Proteins near TurboID-tagged IFNAR2 in human MRC-5/hTERT fibroblasts after 20 min of IFN-α2

hTERT-immortalised human lung fibroblasts stably expressing a TurboID fusion of IFNAR2 were stimulated with IFN-α2 for 20 min, with biotin added for the last 15 min. TurboID biotinylates proteins close to the bait, and these were collected on streptavidin beads. Background labelling was estimated with a Lyn11-GFP-TurboID construct anchored at the plasma membrane. IFNAR2 is the receptor chain that binds interferon tightly and recruits JAK1 and STAT2.

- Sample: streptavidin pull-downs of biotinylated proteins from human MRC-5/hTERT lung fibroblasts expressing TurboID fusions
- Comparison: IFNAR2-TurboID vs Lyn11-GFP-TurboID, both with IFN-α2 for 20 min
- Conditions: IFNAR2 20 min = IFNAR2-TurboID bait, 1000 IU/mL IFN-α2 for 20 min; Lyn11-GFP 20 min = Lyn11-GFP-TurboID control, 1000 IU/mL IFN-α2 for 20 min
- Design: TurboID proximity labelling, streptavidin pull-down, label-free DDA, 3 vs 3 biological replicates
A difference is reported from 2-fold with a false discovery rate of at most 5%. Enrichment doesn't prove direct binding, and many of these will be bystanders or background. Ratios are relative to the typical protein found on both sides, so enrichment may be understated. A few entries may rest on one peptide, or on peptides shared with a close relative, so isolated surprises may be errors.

Of 1012 proteins compared, 229 were enriched.

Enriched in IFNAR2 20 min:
gene	description	factor	replicates_agreeing
MAP1A	Microtubule-associated protein 1A	64-fold	3/3
DDX46	Probable ATP-dependent RNA helicase DDX46	60-fold	3/3
EDC3	Enhancer of mRNA-decapping protein 3	55-fold	3/3
HSP90AB1	Heat shock protein HSP 90-beta	47-fold	3/3
SEC16A	Protein transport protein Sec16A	42-fold	3/3
CEP170	Centrosomal protein of 170 kDa	37-fold	3/3
NUP214	Nuclear pore complex protein Nup214	32-fold	3/3
NES	Nestin	31-fold	3/3
TBK1	Serine/threonine-protein kinase TBK1	30-fold	3/3
FKBP15	FK506-binding protein 15	30-fold	3/3
STAT2	Signal transducer and activator of transcription 2	29-fold	3/3
SRP54	Signal recognition particle subunit SRP54	29-fold	3/3
XAB2	Pre-mRNA-splicing factor SYF1	24-fold	3/3
GOLGA3	Golgin subfamily A member 3	22-fold	3/3
EEF1G	Elongation factor 1-gamma	21-fold	3/3
ABCD3	ATP-binding cassette sub-family D member 3	19-fold	3/3
KPNB1	Importin subunit beta-1	18-fold	3/3
AKAP13	A-kinase anchor protein 13	18-fold	3/3
EIF4G1	Eukaryotic translation initiation factor 4 gamma 1	16-fold	3/3
STAT1	Signal transducer and activator of transcription 1-alpha/beta	16-fold	3/3
FLNB	Filamin-B	15-fold	3/3
PLEC	Plectin	15-fold	3/3
ASCC2	Activating signal cointegrator 1 complex subunit 2	14-fold	3/3
HNRNPA1	Heterogeneous nuclear ribonucleoprotein A1	13-fold	3/3
CORO1B	Coronin-1B	13-fold	3/3
MAP1B	Microtubule-associated protein 1B	13-fold	3/3
SNRPD1	Small nuclear ribonucleoprotein Sm D1	13-fold	3/3
CLTC	Clathrin heavy chain 1	12-fold	3/3
NEK9	Serine/threonine-protein kinase Nek9	12-fold	3/3
SRPRB	Signal recognition particle receptor subunit beta	12-fold	3/3
ASCC3	Activating signal cointegrator 1 complex subunit 3	12-fold	3/3
ALDH18A1	Delta-1-pyrroline-5-carboxylate synthase	12-fold	3/3
LMNA	Prelamin-A/C	11-fold	3/3
MAP4	Microtubule-associated protein 4	11-fold	3/3
GAK	Cyclin-G-associated kinase	11-fold	3/3
DBNL	Drebrin-like protein	11-fold	3/3
LBR	Delta(14)-sterol reductase LBR	9.8-fold	3/3
USP7	Ubiquitin carboxyl-terminal hydrolase 7	9.8-fold	3/3
SNX18	Sorting nexin-18	9.4-fold	3/3
WIPI2	WD repeat domain phosphoinositide-interacting protein 2	9.4-fold	3/3
CNN3	Calponin-3	9.4-fold	3/3
MACF1	Microtubule-actin cross-linking factor 1, isoforms 1/2/3/4/5	9.2-fold	3/3
THBS1	Thrombospondin-1	9.2-fold	3/3
DNAJC13	DnaJ homolog subfamily C member 13	8.5-fold	3/3
TMOD3	Tropomodulin-3	8.4-fold	3/3
VIM	Vimentin	8.3-fold	3/3
TRIM25	E3 ubiquitin/ISG15 ligase TRIM25	8.1-fold	3/3
CAP1	Adenylyl cyclase-associated protein 1	8.1-fold	3/3
H2AC11	Histone H2A type 1	7.8-fold	3/3
UBAP2L	Ubiquitin-associated protein 2-like	7.6-fold	3/3
MCCC1	Methylcrotonoyl-CoA carboxylase subunit alpha, mitochondrial	7.6-fold	3/3
HDLBP	Vigilin	7.5-fold	3/3
DYNC1H1	Cytoplasmic dynein 1 heavy chain 1	7.5-fold	3/3
DVL2	Segment polarity protein dishevelled homolog DVL-2	7.3-fold	3/3
FLNA	Filamin-A	7.2-fold	3/3
KIF5B	Kinesin-1 heavy chain	7.2-fold	3/3
CORO7	Coronin-7	6.8-fold	3/3
RPL14	Large ribosomal subunit protein eL14	6.8-fold	3/3
SF3B3	Splicing factor 3B subunit 3	6.6-fold	3/3
NONO	Non-POU domain-containing octamer-binding protein	6.3-fold	3/3
CD2AP	CD2-associated protein	5.8-fold	3/3
GSPT2	Eukaryotic peptide chain release factor GTP-binding subunit ERF3B	5.7-fold	3/3
COPB1	Coatomer subunit beta	5.7-fold	3/3
LMO7	LIM domain only protein 7	5.6-fold	3/3
AK5	Adenylate kinase isoenzyme 5	5.4-fold	3/3
PDLIM1	PDZ and LIM domain protein 1	5.2-fold	3/3
MRE11	Double-strand break repair protein MRE11	5.2-fold	3/3
MYH9	Myosin-9	5.1-fold	3/3
TARDBP	TAR DNA-binding protein 43	5.1-fold	2/2
WASHC4	WASH complex subunit 4	5-fold	3/3
SRP72	Signal recognition particle subunit SRP72	5-fold	3/3
HP1BP3	Heterochromatin protein 1-binding protein 3	4.9-fold	3/3
SMG9	Nonsense-mediated mRNA decay factor SMG9	4.5-fold	3/3
PC	Pyruvate carboxylase, mitochondrial	4.5-fold	3/3
RPL23A	Large ribosomal subunit protein uL23	4.5-fold	3/3
SEC24B	Protein transport protein Sec24B	4.5-fold	3/3
PPP1R12A	Protein phosphatase 1 regulatory subunit 12A	4.4-fold	3/3
FLNC	Filamin-C	4.4-fold	3/3
JAK1	Tyrosine-protein kinase JAK1	4.4-fold	3/3
BAG3	BAG family molecular chaperone regulator 3	4.3-fold	3/3
PCCB	Propionyl-CoA carboxylase beta chain, mitochondrial	4.3-fold	3/3
COPZ1	Coatomer subunit zeta-1	4.2-fold	3/3
PCBP2	Poly(rC)-binding protein 2	4.1-fold	3/3
STIM1	Stromal interaction molecule 1	4-fold	3/3
MYO9B	Unconventional myosin-IXb	4-fold	3/3
GSPT1	Eukaryotic peptide chain release factor GTP-binding subunit ERF3A	3.9-fold	3/3
AFTPH	Aftiphilin	3.9-fold	3/3
WIPI1	WD repeat domain phosphoinositide-interacting protein 1	3.8-fold	3/3
EIF4G2	Eukaryotic translation initiation factor 4 gamma 2	3.7-fold	3/3
RAB11FIP5	Rab11 family-interacting protein 5	3.7-fold	3/3
UPF1	Regulator of nonsense transcripts 1	3.7-fold	3/3
ARHGAP17	Rho GTPase-activating protein 17	3.6-fold	3/3
PALM2AKAP2	PALM2-AKAP2 fusion protein	3.5-fold	3/3
CALD1	Caldesmon	3.5-fold	3/3
PDAP1	28 kDa heat- and acid-stable phosphoprotein	3.5-fold	3/3
COPG1	Coatomer subunit gamma-1	3.4-fold	3/3
PFN1	Profilin-1	3.4-fold	3/3
MEST	Mesoderm-specific transcript homolog protein	3.4-fold	2/2
PPP1R18	Phostensin	3.3-fold	3/3
MADD	MAP kinase-activating death domain protein	3.3-fold	3/3
MYLK	Myosin light chain kinase, smooth muscle	3.3-fold	3/3
COPA	Coatomer subunit alpha	3.2-fold	3/3
HSPB1	Heat shock protein beta-1	3.2-fold	3/3
AP3D1	AP-3 complex subunit delta-1	3-fold	3/3
RTN4	Reticulon-4	2.9-fold	3/3
Q6ZSR9	Uncharacterized protein FLJ45252	2.9-fold	3/3
JPT1	Jupiter microtubule associated homolog 1	2.8-fold	3/3
WASHC2A	WASH complex subunit 2A	2.8-fold	3/3
SEC22B	Vesicle-trafficking protein SEC22b	2.6-fold	3/3
SPAG9	C-Jun-amino-terminal kinase-interacting protein 4	2.6-fold	3/3
CLIC4	Chloride intracellular channel protein 4	2.6-fold	3/3
H3C1	Histone H3.1	2.5-fold	3/3
BLTP3B	Bridge-like lipid transfer protein family member 3B	2.5-fold	3/3
H2BC14	Histone H2B type 1-M	2.5-fold	3/3
AHNAK2	Protein AHNAK2	2.5-fold	3/3
ACTN1	Alpha-actinin-1	2.5-fold	3/3
WASHC5	WASH complex subunit 5	2.4-fold	3/3
ROCK2	Rho-associated protein kinase 2	2.4-fold	3/3
AHSA1	Activator of 90 kDa heat shock protein ATPase homolog 1	2.3-fold	3/3
HNRNPK	Heterogeneous nuclear ribonucleoprotein K	2.2-fold	3/3
CORO1C	Coronin-1C	2.2-fold	3/3
TUBA1A	Tubulin alpha-1A chain	2.2-fold	3/3
STAT3	Signal transducer and activator of transcription 3	2.1-fold	3/3
RPL29	Large ribosomal subunit protein eL29	2.1-fold	3/3
CTTN	Src substrate cortactin	2-fold	3/3
RPL17	Large ribosomal subunit protein uL22	2-fold	3/3
RPL39	Large ribosomal subunit protein eL39	2-fold	2/2

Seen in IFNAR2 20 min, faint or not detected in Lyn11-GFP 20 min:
symbol	protein	replicates_detected
ARFGEF1	Brefeldin A-inhibited guanine nucleotide-exchange protein 1	3/3
IFNAR2	Interferon alpha/beta receptor 2	3/3
EEF1D	Elongation factor 1-delta	3/3
MROH1	Maestro heat-like repeat-containing protein family member 1	3/3
SUGP2	SURP and G-patch domain-containing protein 2	3/3
LUZP1	Leucine zipper protein 1	3/3
NUP153	Nuclear pore complex protein Nup153	3/3
SYMPK	Symplekin	3/3
RRBP1	Ribosome-binding protein 1	3/3
TRIP4	Activating signal cointegrator 1	3/3
SRRM2	Serine/arginine repetitive matrix protein 2	3/3
MTDH	Protein LYRIC	3/3
TMPO	Lamina-associated polypeptide 2, isoforms beta/gamma	3/3
HCFC1	Host cell factor 1	3/3
THRAP3	Thyroid hormone receptor-associated protein 3	3/3
NEK1	Serine/threonine-protein kinase Nek1	3/3
SRPRA	Signal recognition particle receptor subunit alpha	3/3
ITPRID2	Protein ITPRID2	3/3
SNRPD2	Small nuclear ribonucleoprotein Sm D2	3/3
PRRC2C	Protein PRRC2C	3/3
SON	Protein SON	3/3
KTN1	Kinectin	3/3
IARS1	Isoleucine--tRNA ligase, cytoplasmic	3/3
TTF2	Transcription termination factor 2	3/3
FHOD1	FH1/FH2 domain-containing protein 1	3/3
TCF12	Transcription factor 12	3/3
SF3B2	Splicing factor 3B subunit 2	3/3
TRIM4	E3 ubiquitin-protein ligase TRIM4	3/3
TFG	Protein TFG	3/3
CRYBG1	Beta/gamma crystallin domain-containing protein 1	3/3
DYNC1LI2	Cytoplasmic dynein 1 light intermediate chain 2	3/3
SF3B1	Splicing factor 3B subunit 1	3/3
SART1	U4/U6.U5 tri-snRNP-associated protein 1	3/3
GPATCH1	G patch domain-containing protein 1	3/3
PRPF3	U4/U6 small nuclear ribonucleoprotein Prp3	3/3
ANKRD17	Ankyrin repeat domain-containing protein 17	3/3
ATXN2L	Ataxin-2-like protein	3/3
CKAP5	Cytoskeleton-associated protein 5	3/3
ZFP91	E3 ubiquitin-protein ligase ZFP91	3/3
SQSTM1	Sequestosome-1	3/3
ERLIN2	Erlin-2	3/3
EPRS1	Bifunctional glutamate/proline--tRNA ligase	3/3
CCAR2	Cell cycle and apoptosis regulator protein 2	3/3
TNRC6A	Trinucleotide repeat-containing gene 6A protein	3/3
ZNF281	Zinc finger protein 281	3/3
MED23	Mediator of RNA polymerase II transcription subunit 23	3/3
GTF2I	General transcription factor II-I	3/3
RPL34	Large ribosomal subunit protein eL34	3/3
CHD4	Chromodomain-helicase-DNA-binding protein 4	3/3
SAFB	Scaffold attachment factor B1	3/3
PTPN12	Tyrosine-protein phosphatase non-receptor type 12	3/3
EXOSC10	Exosome complex component 10	3/3
PCNP	PEST proteolytic signal-containing nuclear protein	3/3
PRKDC	DNA-dependent protein kinase catalytic subunit	3/3
CEP350	Centrosome-associated protein 350	3/3
ADNP	Activity-dependent neuroprotector homeobox protein	3/3
NEXN	Nexilin	3/3
LARP1	La-related protein 1	3/3
EIF4E2	Eukaryotic translation initiation factor 4E type 2	3/3
DYNC1LI1	Cytoplasmic dynein 1 light intermediate chain 1	3/3
RPAP3	RNA polymerase II-associated protein 3	3/3
DIDO1	Death-inducer obliterator 1	3/3
NSF	Vesicle-fusing ATPase	3/3
SYNM	Synemin	3/3
NPM1	Nucleophosmin	3/3
SPATS2L	SPATS2-like protein	3/3
ALPK2	Alpha-protein kinase 2	3/3
ZNF185	Zinc finger protein 185	3/3
SRP68	Signal recognition particle subunit SRP68	3/3
RPL27	Large ribosomal subunit protein eL27	3/3
BRCC3	Lys-63-specific deubiquitinase BRCC36	3/3
SSH1	Protein phosphatase Slingshot homolog 1	3/3
DNMT1	DNA (cytosine-5)-methyltransferase 1	3/3
MYCBP2	E3 ubiquitin-protein ligase MYCBP2	3/3
NAA80	N-alpha-acetyltransferase 80	3/3
CCDC6	Coiled-coil domain-containing protein 6	3/3
KDM3B	Lysine-specific demethylase 3B	3/3
DDX42	ATP-dependent RNA helicase DDX42	3/3
UBR4	E3 ubiquitin-protein ligase UBR4	3/3
RASA1	Ras GTPase-activating protein 1	3/3
NUP88	Nuclear pore complex protein Nup88	3/3
U2SURP	U2 snRNP-associated SURP motif-containing protein	3/3
PTPN23	Tyrosine-protein phosphatase non-receptor type 23	3/3
ZNF148	Zinc finger protein 148	3/3
CDKN2AIP	CDKN2A-interacting protein	3/3
BCLAF1	Bcl-2-associated transcription factor 1	3/3
WNK1	Serine/threonine-protein kinase WNK1	3/3
PPP1R12C	Protein phosphatase 1 regulatory subunit 12C	3/3
EML4	Echinoderm microtubule-associated protein-like 4	3/3
GATAD2B	Transcriptional repressor p66-beta	3/3
PRRC2A	Protein PRRC2A	3/3
PPME1	Protein phosphatase methylesterase 1	3/3
ASCC1	Activating signal cointegrator 1 complex subunit 1	3/3
NBAS	NBAS subunit of NRZ tethering complex	3/3
EIF3C	Eukaryotic translation initiation factor 3 subunit C	3/3
NFIX	Nuclear factor 1 X-type	3/3
NR3C1	Glucocorticoid receptor	3/3
MAVS	Mitochondrial antiviral-signaling protein	3/3
CHAMP1	Chromosome alignment-maintaining phosphoprotein 1	3/3
TNRC6B	Trinucleotide repeat-containing gene 6B protein	3/3
RAB3GAP2	Rab3 GTPase-activating protein non-catalytic subunit	3/3
SVIL	Supervillin	3/3

STAT2 and STAT1, which are phosphorylated at the receptor during signalling, are both enriched. Other enriched proteins include the kinase TBK1, the chaperone HSP90AB1 and cytoskeletal proteins (MAP1A, MAP1B, nestin, plectin, filamin-B). The nuclear pore components NUP214 and NUP153 are also enriched.